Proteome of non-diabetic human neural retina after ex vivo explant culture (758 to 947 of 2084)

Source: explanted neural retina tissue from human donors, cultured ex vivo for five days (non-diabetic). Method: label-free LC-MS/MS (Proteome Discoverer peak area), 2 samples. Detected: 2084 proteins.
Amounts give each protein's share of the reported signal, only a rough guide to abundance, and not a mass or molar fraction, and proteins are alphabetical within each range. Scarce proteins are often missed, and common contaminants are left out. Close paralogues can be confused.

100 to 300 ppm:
  Leukotriene A-4 hydrolase (LTA4H)
  Dual specificity mitogen-activated protein kinase kinase 1 (MAP2K1)
  Ras-related protein Rab-18 (RAB18)
  Ras-related protein Rab-2A (RAB2A)
  60S ribosomal protein L9 (RPL9)
  Small ribosomal subunit protein eS12 (RPS12)
  Synaptophysin (SYP)

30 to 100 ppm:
  Fatty acid CoA ligase Acsl3 (ACSL3)
  Actin-related protein 3 (ACTR3)
  Gamma-adducin (ADD3)
  Aldo-keto reductase family 7 member A3 (AKR7A3)
  Succinate-semialdehyde dehydrogenase, mitochondrial (ALDH5A1)
  Ankyrin-2 (ANK2)
  Annexin A1 (ANXA1)
  Annexin A7 (ANXA7)
  AP-2 complex subunit mu (AP2M1)
  Actin-related protein 2/3 complex subunit 4 (ARPC4)
  Acid ceramidase (ASAH1)
  ASNA1
  Argininosuccinate synthase (ASS1)
  ATP synthase F(1) complex subunit delta, mitochondrial (ATP5F1D)
  ATPase inhibitor, mitochondrial (ATP5IF1)
  ATP synthase F(0) complex subunit k, mitochondrial (ATP5MK)
  V-type proton ATPase 116 kDa subunit a 1 (ATP6V0A1)
  V-type proton ATPase subunit D (ATP6V1D)
  V-type proton ATPase subunit H (ATP6V1H)
  Flavin reductase (NADPH) (BLVRB)
  Ester hydrolase C11orf54 (C11orf54)
  Complement component 1 Q subcomponent-binding protein, mitochondrial (C1QBP)
  Carbonic anhydrase 14 (CA14)
  Calcium-dependent secretion activator 1 (CADPS)
  Adenylyl cyclase-associated protein (CAP2)
  Macrophage-capping protein (CAPG)
  Calpain-1 catalytic subunit (CAPN1)
  Capping protein (Actin filament) muscle Z-line, beta (CAPZB)
  Cell cycle and apoptosis regulator protein 2 (CCAR2)
  CD9 antigen (CD9)
  Centromere protein V (CENPV)
  Coiled-coil-helix-coiled-coil-helix domain-containing protein 2 (CHCHD2)
  Creatine kinase M-type (CKM)
  Clathrin light chain B (CLTB)
  Calponin-3 (CNN3)
  Contactin-1 (CNTN1)
  Bifunctional coenzyme A synthase (COASY)
  Ceruloplasmin (CP)
  Protein disulfide isomerase CRELD1 (CRELD1)
  Lambda-crystallin homolog (CRYL1)
  C-terminal-binding protein 1 (CTBP1)
  Catenin beta-1 (CTNNB1)
  Cytochrome b5 type B (CYB5B)
  NADH-cytochrome b5 reductase 1 (CYB5R1)
  Dynactin subunit 1 (DCTN1)
  Dynactin subunit 2 (DCTN2)
  L-xylulose reductase (DCXR)
  Protein DEK (DEK)
  ATP-dependent RNA helicase DHX15 (DHX15)
  Elongation factor 1-beta (EEF1B2)
  116 kDa U5 small nuclear ribonucleoprotein component (EFTUD2)
  Eukaryotic initiation factor 4A-III (EIF4A3)
  Elongin-B (ELOB)
  EPB41 protein (EPB41)
  Bifunctional epoxide hydrolase 2 (EPHX2)
  ERI1 exoribonuclease 3 (ERI3)
  Soluble lamin-associated protein of 75 kDa (FAM169A)
  Phenylalanine--tRNA ligase beta subunit (FARSB)
  Gamma-aminobutyric acid receptor-associated protein-like 1 (GABARAPL1)
  Guanine nucleotide-binding protein subunit alpha-11 (GNA11)
  Guanine nucleotide-binding protein G(q) subunit alpha (GNAQ)
  Glucosamine-6-phosphate deaminase 1 (GNPDA1)
  Rhodopsin kinase GRK1 (GRK1)
  Glutathione S-transferase theta-1 (GSTT1)
  40S ribosomal protein S15a (H3BN98)
  Non-histone chromosomal protein HMG-17 (HMGN2)
  Heterogeneous nuclear ribonucleoprotein U-like protein 1 (HNRNPUL1)
  Neuron-specific calcium-binding protein hippocalcin (HPCA)
  Hippocalcin-like protein 1 (HPCAL1)
  Isoleucine--tRNA ligase, cytoplasmic (IARS1)
  Isocitrate dehydrogenase [NADP] cytoplasmic (IDH1)
  Immunoglobulin heavy constant gamma 3 (IGHG3)
  Interleukin enhancer-binding factor 3 (ILF3)
  Inositol monophosphatase 1 (IMPA1)
  Inverted formin-2 (INF2)
  Importin-5 (IPO5)
  Ras GTPase-activating-like protein IQGAP1 (IQGAP1)
  GTPase KRas (KRAS)
  Neural cell adhesion molecule L1 (L1CAM)
  Glutathione S-transferase LANCL1 (LANCL1)
  Phospholysine phosphohistidine inorganic pyrophosphate phosphatase (LHPP)
  Lysophosphatidylcholine acyltransferase 1 (LPCAT1)
  Leucine-rich PPR motif-containing protein, mitochondrial (LRPPRC)
  Kaliocin-1 (LTF)
  Microtubule-associated protein 1S (MAP1S)
  Dual specificity mitogen-activated protein kinase kinase 2 (MAP2K2)
  Microtubule-associated protein (MAPT)
  Glutathione S-transferase 3, mitochondrial (MGST3)
  Mannose-6-phosphate isomerase (MPI)
  Unconventional myosin-VI (MYO6)
  Nascent polypeptide-associated complex subunit alpha (NACA)
  NADH dehydrogenase [ubiquinone] 1 alpha subcomplex subunit 8 (NDUFA8)
  NADH dehydrogenase [ubiquinone] 1 beta subcomplex subunit 4 (NDUFB4)
  Na(+)/H(+) exchange regulatory cofactor NHE-RF1 (NHERF1)
  Puromycin-sensitive aminopeptidase (NPEPPS)
  Ribosyldihydronicotinamide dehydrogenase [quinone] (NQO2)
  5'(3')-deoxyribonucleotidase, cytosolic type (NT5C)
  Nuclear transport factor 2 (NUTF2)
  OCIA domain-containing protein 1 (OCIAD1)
  Ubiquitin thioesterase OTUB1 (OTUB1)
  chimera_SIMON (P176120)
  Proliferation-associated protein 2G4 (PA2G4)
  Platelet-activating factor acetylhydrolase IB subunit beta (PAFAH1B1)
  Purkinje cell protein 2 homolog (PCP2)
  Pyruvate dehydrogenase protein X component, mitochondrial (PDHX)
  14 kDa phosphohistidine phosphatase (PHPT1)
  Plastin-3 (PLS3)
  Pyridoxine-5'-phosphate oxidase (PNPO)
  Protein phosphatase 1 regulatory subunit 7 (PPP1R7)
  cAMP-dependent protein kinase catalytic subunit beta (PRKACB)
  cAMP-dependent protein kinase type II-beta regulatory subunit (PRKAR2B)
  Protein kinase C beta type (PRKCB)
  Pre-mRNA-processing factor 19 (PRPF19)
  Pre-mRNA-processing-splicing factor 8 (PRPF8)
  Proteasome subunit alpha type-1 (PSMA1)
  Proteasome subunit alpha type-3 (PSMA3)
  Proteasome subunit alpha type-4 (PSMA4)
  Proteasome subunit alpha type-6 (PSMA6)
  26S proteasome regulatory subunit 4 (PSMC1)
  26S protease regulatory subunit 6A (PSMC3)
  26S proteasome non-ATPase regulatory subunit 1 (PSMD1)
  26S proteasome non-ATPase regulatory subunit 3 (PSMD3)
  26S proteasome non-ATPase regulatory subunit 7 (PSMD7)
  Polypyrimidine tract binding protein 1, isoform CRA_b (PTBP1)
  Polypyrimidine tract-binding protein 2 (PTBP2)
  Parathymosin (PTMS)
  Ras-related protein Rab-2B (RAB2B)
  Small ribosomal subunit protein RACK1 (RACK1)
  Ras-related protein Ral-A (RALA)
  Histone-binding protein RBBP7 (RBBP7)
  2-iminobutanoate/2-iminopropanoate deaminase (RIDA)
  RNA-binding protein RO60 (RO60)
  60S ribosomal protein L10 (RPL10)
  60S ribosomal protein L13a (RPL13A)
  60S ribosomal protein L17 (RPL17)
  Large ribosomal subunit protein eL18 (RPL18)
  60S ribosomal protein L32 (RPL32)
  Dolichyl-diphosphooligosaccharide--protein glycosyltransferase subunit 2 (RPN2)
  Small ribosomal subunit protein uS17 (RPS11)
  Small ribosomal subunit protein uS8 (RPS15A)
  Small ribosomal subunit protein eS26 (RPS26)
  Ribosomal protein S6 kinase alpha-3 (RPS6KA3)
  RNA-splicing ligase RtcB homolog (RTCB)
  RuvB-like 1 (RUVBL1)
  Protein S100-A13 (S100A13)
  Protein S100-B (S100B)
  Saccharopine dehydrogenase-like oxidoreductase (SCCPDH)
  Septin-5 (SEPT5)
  Serpin B9 (SERPINB9)
  Serpin H1 (SERPINH1)
  S-phase kinase-associated protein 1 (SKP1)
  Monocarboxylate transporter 1 (SLC16A1)
  Mitochondrial 2-oxoglutarate/malate carrier protein (SLC25A11)
  4F2 cell-surface antigen heavy chain (SLC3A2)
  SNARE-associated protein Snapin (SNAPIN)
  Beta-synuclein (SNCB)
  Staphylococcal nuclease domain-containing protein 1 (SND1)
  Small nuclear ribonucleoprotein Sm D1 (SNRPD1)
  Small nuclear ribonucleoprotein E (SNRPE)
  Putative small nuclear ribonucleoprotein G-like protein 15 (SNRPGP15)
  Small nuclear ribonucleoprotein-associated protein N (SNRPN)
  Spectrin beta chain, erythrocytic (SPTB)
  Spectrin beta chain, non-erythrocytic 2 (SPTBN2)
  Serine/arginine-rich splicing factor 1 (SRSF1)
  Succinate--CoA ligase [ADP/GDP-forming] subunit alpha, mitochondrial (SUCLG1)
  Synemin (SYNM)
  Protein-glutamine gamma-glutamyltransferase 2 (TGM2)
  Talin-1 (TLN1)
  Transmembrane emp24 domain-containing protein 10 (TMED10)
  Thioredoxin-related transmembrane protein 4 (TMX4)
  TOM1-like protein 2 (TOM1L2)
  Translin (TSN)
  Splicing factor U2AF 65 kDa subunit (U2AF2)
  Ubiquitin-conjugating enzyme E2 D2 (UBE2D2)
  Ubiquitin-conjugating enzyme E2 variant 1 (UBE2V1)
  Uroporphyrinogen decarboxylase (UROD)
  Ubiquitin carboxyl-terminal hydrolase (USP11)
  Ubiquitin carboxyl-terminal hydrolase 5 (USP5)
  Synaptic vesicle membrane protein VAT-1 homolog (VAT1)
  Vinculin (VCL)
  Visinin-like protein 1 (VSNL1)
  Tryptophan--tRNA ligase, cytoplasmic (WARS1)
  Exportin-1 (XPO1)